Ureidopropionic acid

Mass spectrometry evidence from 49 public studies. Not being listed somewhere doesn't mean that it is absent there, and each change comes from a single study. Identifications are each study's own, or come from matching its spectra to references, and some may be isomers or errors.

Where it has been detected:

• blood plasma (Homo sapiens): 6 studies
• blood serum (Homo sapiens): 3 studies
• retina (Mus musculus): 3 studies
• liver (Mus musculus): 3 studies
• blood serum (Mus musculus): 3 studies
• blood plasma (Mus musculus): 3 studies
• urine (Homo sapiens): 2 studies
• left ventricle (Homo sapiens): 2 studies
• feces (Homo sapiens): 2 studies
• cecal contents (Mus musculus): 2 studies
• heart (Mus musculus): 2 studies
• frontal cortex (Mus musculus): 2 studies
• aortic endothelial cells (Bos taurus): 1 study
• blood plasma (Capra hircus): 1 study
• milk (Capra hircus): 1 study
• brain (Danio rerio): 1 study
• eye (Danio rerio): 1 study
• fin (Danio rerio): 1 study
• heart (Danio rerio): 1 study
• intestine (Danio rerio): 1 study
• liver (Danio rerio): 1 study
• muscle (Danio rerio): 1 study
• blood serum (Danio rerio): 1 study
• cerebrospinal fluid (Homo sapiens): 1 study
• 8988T cells (Homo sapiens): 1 study
• midbrain organoids (Homo sapiens): 1 study
• KURAMOCHI cells (Homo sapiens): 1 study
• clear cell renal cell carcinoma (Homo sapiens): 1 study
• kidney (Homo sapiens): 1 study
• right atrium (Homo sapiens): 1 study
• right ventricle (Homo sapiens): 1 study
• HEK293 cells (Homo sapiens): 1 study
• lymphoblastoid cell lines (Homo sapiens): 1 study
• iPSC-derived forebrain neurons (Homo sapiens): 1 study
• retinal pigment epithelium (Mus musculus): 1 study
• intestinal epithelial cells (Mus musculus): 1 study
• kidney (Mus musculus): 1 study
• lung (Mus musculus): 1 study
• hypothalamus neurons (Mus musculus): 1 study
• HY19636 cells (Mus musculus): 1 study
• bone marrow-derived macrophages (Mus musculus): 1 study
• urine (Mus musculus): 1 study
• extensor digitorum longus muscle (Mus musculus): 1 study
• soleus muscle (Mus musculus): 1 study
• astrocytes (Mus musculus): 1 study
• portal vein plasma (Mus musculus): 1 study
• lung (Rattus norvegicus): 1 study
• blood serum (Rattus norvegicus): 1 study
• cultured cells (Saccharomyces cerevisiae): 1 study
• feces (microbial community with Homo sapiens): 1 study

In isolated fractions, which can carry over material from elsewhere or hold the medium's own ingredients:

• heart interstitial fluid, interstitial fluid (Mus musculus): 1 study
• kidney interstitial fluid, interstitial fluid (Mus musculus): 1 study
• liver interstitial fluid, interstitial fluid (Mus musculus): 1 study
• lung interstitial fluid, interstitial fluid (Mus musculus): 1 study
• culture medium (Mus musculus): 1 study

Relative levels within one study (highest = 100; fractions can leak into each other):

• Mus musculus: kidney 100, liver 50, lung 13, heart 12
• Mus musculus: kidney interstitial fluid interstitial fluid 100, liver interstitial fluid interstitial fluid 27, lung interstitial fluid interstitial fluid 17, heart interstitial fluid interstitial fluid 11

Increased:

• 1 mM dimethyl-alpha-ketoglutarate vs vehicle (methyl acetate), in human 8988T pancreatic cancer cells: 2.4× (n=3)
• high-fat diet for 10 weeks vs chow diet, both in adult mice, in blood plasma of male C57BL/6 mice: 2.6× (n=10)
• metronidazole vs placebo, both on high-fat diet, in cecal contents of C57BL/6J mice: 3.8× (n=4)
• age 24 months vs birth, in feces of infants and young children: 6.3× (n=40)
• antimicrobials vs untreated control, in intestine of adult zebrafish: 2× (n=8)

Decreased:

• vancomycin vs placebo, both on high-fat diet, in cecal contents of 129S1/SvImJ mice: 2.4× (n=4)
• exclusive enteral nutrition diet vs omnivore diet, in stool of healthy adult volunteers: 7.6× (n=10)
• DON vs untreated, in HY19636 mouse pancreatic ductal adenocarcinoma cells: 2.5× (n=3)
• DRP-104 vs untreated, in HY19636 mouse pancreatic ductal adenocarcinoma cells: 5.1× (n=3)

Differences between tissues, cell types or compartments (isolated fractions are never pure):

• kidney vs heart, in Mus musculus: 6.2× higher (n=8)
• kidney vs heart interstitial fluid, in Mus musculus interstitial fluid: 7.1× higher (n=8)
• liver vs heart, in Mus musculus: 3.6× higher (n=8)
• liver vs heart interstitial fluid, in Mus musculus interstitial fluid: 1.8× higher (n=8)
• lung vs heart interstitial fluid, in Mus musculus interstitial fluid: 2× higher (n=8)